# Saccharomyces cerevisiae SHM1 (Serine hydroxymethyltransferase, mitochondrial)

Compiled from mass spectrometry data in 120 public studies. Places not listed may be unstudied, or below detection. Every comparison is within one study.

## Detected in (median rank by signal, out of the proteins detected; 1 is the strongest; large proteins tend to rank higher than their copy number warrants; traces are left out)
  cultured cells	rank 290 of 2800 (96 studies, middle half 230 to 380)
  colonies	rank 390 of 2500 (1 study)
  meiotic cells	rank 510 of 2600 (1 study)

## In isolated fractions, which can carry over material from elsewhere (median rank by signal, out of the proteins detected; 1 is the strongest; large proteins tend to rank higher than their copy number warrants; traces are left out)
  cultured cells, mitochondria	rank 56 of 2600 (7 studies, 25 to 170)
  cultured cells, 3,000 g pellet	rank 120 of 3900 (1 study)
  cultured cells, 1,000 g pellet	rank 140 of 3900 (1 study)
  cultured cells, monosome fraction F1	rank 73 of 1000 (1 study)
  cultured cells, polysome fraction F4	rank 72 of 810 (1 study)
  cultured cells, heavy polysome fraction F5	rank 66 of 680 (1 study)
  cultured cells, polysome fraction F2 (disomes)	rank 83 of 920 (1 study)
  cultured cells, polysome fraction F3	rank 82 of 840 (1 study)
  cultured cells, crude membranes	rank 180 of 3500 (1 study)
  cultured cells, nucleus	rank 190 of 3400 (2 studies, 160 to 210)
  cultured cells, size-exclusion fraction 6 (high molecular weight)	rank 95 of 580 (1 study)
  cultured cells, size-exclusion fraction 5 (high molecular weight)	rank 99 of 610 (1 study)
  cultured cells, 6,000 g pellet	rank 300 of 4000 (1 study)
  cultured cells, soluble fraction	rank 290 of 2200 (4 studies, 230 to 330)
  cultured cells, insoluble fraction	rank 430 of 3000 (2 studies, 420 to 430)
  cultured cells, vacuoles	rank 270 of 1200 (3 studies, 66 to 310)
  cultured cells, vacuolar membrane	rank 440 of 2600 (1 study)
  cultured cells, ribosomes	rank 380 of 1900 (1 study)
  cultured cells, chromatin	rank 800 of 4600 (1 study)

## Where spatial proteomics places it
  mitochondrion	yeast cells

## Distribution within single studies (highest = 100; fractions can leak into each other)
  fractions of cultured cells: whole 100, crude membranes 83, ER membranes, Rtn1 immunoisolation 34, carbonate-washed membranes 19
  fractions of cultured cells: 100 kDa filter retentate 100, 30 kDa filter retentate 34, 50 kDa filter retentate 31
  fractions of cultured cells: 3,000 g pellet 100, 1,000 g pellet 90, 6,000 g pellet 25, 12,000 g pellet 1, down to 24,000 g pellet 1

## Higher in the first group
  Saccharomyces cerevisiae chemostat cultures at dilution rate 0.2 per hour; nitrogen limitation (C/N 30) vs carbon limitation: 1.3-fold (n=2)
  Saccharomyces cerevisiae chemostat cultures at dilution rate 0.2 per hour; nitrogen limitation (C/N 50) vs carbon limitation: 1.4-fold (n=2)
  Saccharomyces cerevisiae chemostat cultures at dilution rate 0.2 per hour; nitrogen limitation (C/N 115) vs carbon limitation: 1.8-fold (n=2)
  clarified lysate of Saccharomyces cerevisiae BY4742 cells from log-phase culture; desiccated and rehydrated soluble fraction vs total lysate: 1.7-fold (n=3)

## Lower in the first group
  Saccharomyces cerevisiae yeast cells in beer fermentation; 24 h vs start of fermentation: 1.7-fold (n=2)
  Saccharomyces cerevisiae bioethanol strain Ethanol Red grown in anaerobic glucose-limited chemostats; 12 °C vs 30 °C: 5.5-fold (n=3)
  Saccharomyces cerevisiae cells; Hsf1 depletion with Msn2/Msn4 deletion vs wild type, at 37 °C for 60 min: 1.6-fold (n=3)

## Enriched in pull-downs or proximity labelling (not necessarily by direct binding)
  pull-downs with DNA baits from soluble protein extracts of telomerase-negative (tlc1) Saccharomyces cerevisiae cells at senescence; telomeric DNA bait vs control DNA bait pull-down: 6.1-fold (n=4)
  GFP-Trap pull-downs from baker's yeast cells; Pwp2-GFP pull-down vs GFP alone, both with empty vector: 130-fold (n=4)
  GFP-Trap pull-downs from baker's yeast cells; Pwp2-GFP pull-down vs GFP alone, both with b2-DHFR clogger induced: 98-fold (n=4)

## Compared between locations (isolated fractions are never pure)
  high-speed sedimentation fractions of cross-linked lysate of Saccharomyces cerevisiae cells expressing Myc-tagged Tpk3; pellet vs supernatant fraction, unstressed: 10-fold lower (n=3)
  Saccharomyces cerevisiae cells expressing Elo3 bait grown in SCD complete medium; Elo3-isolated ER membranes vs whole cell lysate: 11-fold lower (n=3)
  Saccharomyces cerevisiae cells expressing Rtn1 bait grown in SCD complete medium; Rtn1-isolated ER membranes vs whole cell lysate: 8.2-fold lower (n=3)